# Saccharomyces cerevisiae MOT3 (Transcriptional activator/repressor MOT3)

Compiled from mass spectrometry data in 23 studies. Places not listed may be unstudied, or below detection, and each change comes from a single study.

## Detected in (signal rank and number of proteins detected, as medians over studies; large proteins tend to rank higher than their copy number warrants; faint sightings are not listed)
• cultured cells — #2400 of 4000 (20 studies, middle half 1800 to 2600)

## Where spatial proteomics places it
• nucleus — yeast cells

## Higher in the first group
• 2 h recovery vs YPE growth, wild type, in Saccharomyces cerevisiae cells: 1.6× (n=3)

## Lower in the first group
• nitrogen limitation (C/N 50) vs carbon limitation, in Saccharomyces cerevisiae chemostat cultures at dilution rate 0.2 per hour: 1.4× (n=2)
• 8 mM DTT (2 h) vs untreated, in whole-cell homogenate of Saccharomyces cerevisiae (strain SSY122) cells grown in SCD medium: 1.8× (n=3)
• ethanol vs glucose as carbon source, wild type, in Saccharomyces cerevisiae cells: 2.4× (n=4)